Escherichia coli rcsC Sensor histidine kinase RcsC

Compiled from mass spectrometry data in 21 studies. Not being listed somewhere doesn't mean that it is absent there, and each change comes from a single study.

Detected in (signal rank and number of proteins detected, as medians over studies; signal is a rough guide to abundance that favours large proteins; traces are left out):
* cultured cells (Escherichia coli with Escherichia virus T7)  #1100 of 2700 (1 study)
* cultured cells  #1200 of 2300 (15 studies, middle half 910 to 1400)
* biofilm  #1500 of 2400 (1 study)

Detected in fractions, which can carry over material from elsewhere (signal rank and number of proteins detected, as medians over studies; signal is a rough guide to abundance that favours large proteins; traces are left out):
* cultured cells, membrane vesicles, gradient fraction 4  #240 of 2000 (1 study)
* cultured cells, membrane vesicles, gradient fraction 5  #270 of 2000 (1 study)
* cultured cells, membrane vesicles, gradient fraction 3  #260 of 1600 (1 study)
* cultured cells, membrane vesicles, gradient fraction 6  #310 of 2000 (1 study)
* cultured cells, membranes  #380 of 2000 (1 study)
* cultured cells, protein aggregates  #430 of 2400 (1 study)
* cultured cells, membrane vesicles, gradient fraction 7  #390 of 2000 (1 study)
* cultured cells, insoluble fraction  #440 of 2200 (1 study)
* cultured cells, membrane vesicles, gradient fraction 11  #430 of 1900 (1 study)
* cultured cells, membrane vesicles  #420 of 1500 (1 study)
* cultured cells, membrane vesicles, gradient fraction 8  #500 of 2000 (1 study)

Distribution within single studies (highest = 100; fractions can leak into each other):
* fractions of cultured cells: membrane vesicles, gradient fraction 4 100, membrane vesicles, gradient fraction 3 82, membrane vesicles, gradient fraction 5 80, membrane vesicles, gradient fraction 6 67, down to membrane vesicles 37
* fractions of cultured cells: Tris/SDS-soluble fraction 100, Tris/Triton X-100-soluble fraction 62

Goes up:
* Escherichia coli ATCC 25922 grown to early stationary phase in Mueller-Hinton broth | nitroxoline-resistant mutant M7 vs wild type | 1.8x (n=4)

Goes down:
* Escherichia coli W3110 Δrha cells carrying a rhamnose-inducible expression vector, grown in LB | periplasmic hGH production (OmpA signal peptide) vs empty vector | 3.8x (n=3)

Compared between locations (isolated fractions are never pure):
* Escherichia coli K-12 MG1655 cells grown in LB to early stationary phase | Tris/Triton X-100-soluble fraction vs Tris-soluble fraction | quantified only in Triton-soluble (n=3)
* Escherichia coli K-12 MG1655 cells grown in LB to early stationary phase | Tris/SDS-soluble fraction vs Tris-soluble fraction | quantified only in SDS-soluble (n=3)